# Indole phytoalexins and ascorbigens in clubroot-inoculated canola (Brassica napus) seedlings, 7 days after inoculation, by positive-mode reversed-phase LC-MS

Seedlings of canola cultivar Hi-Q were grown without silicon amendment, inoculated with the clubroot pathogen Plasmodiophora brassicae, and harvested seven days later for targeted analysis of indole-derived defence compounds. Crucifers make many of these from tryptophan via indole glucosinolates. These plants are the untreated reference in a study testing whether silicon in the soil reduces clubroot.

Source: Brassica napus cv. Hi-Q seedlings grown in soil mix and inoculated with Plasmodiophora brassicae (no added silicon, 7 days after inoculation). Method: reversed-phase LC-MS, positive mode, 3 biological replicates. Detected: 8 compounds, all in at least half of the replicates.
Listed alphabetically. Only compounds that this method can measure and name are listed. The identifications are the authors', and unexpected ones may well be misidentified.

compound	detected_in
4-Methoxyindole-3-carboxaldehyde	3/3
Arvelexin	3/3
Ascorbigen	3/3
Brassinin	3/3
Caulilexin C	3/3
Dihydroascorbigen	3/3
Dihydroneoascorbigen	3/3
Neoascorbigen	2/3

Brassinin, arvelexin and caulilexin C are cruciferous phytoalexins, sulfur- or nitrile-containing indole antimicrobials made in response to pathogens. The ascorbigens arise when indole-3-carbinol, released from glucobrassicin, condenses with ascorbic acid, and this can also happen once tissue is disrupted. Their levels may therefore partly reflect handling.